SAUSA300_0676 Anion transporter family protein in Staphylococcus aureus

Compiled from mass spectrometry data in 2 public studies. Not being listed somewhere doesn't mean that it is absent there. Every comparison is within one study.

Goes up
cells of Staphylococcus aureus USA300 LAC grown in TSB; 6 h vs 3 h of growth: 2.4× (n=4)
cells of Staphylococcus aureus USA300 LAC grown in TSB; 16 h vs 3 h of growth: 3.3× (n=4)

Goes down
Staphylococcus aureus USA300 Lac (JE2) cells; 6 µM L15 (5 h) vs DMSO: 1.5× (n=4)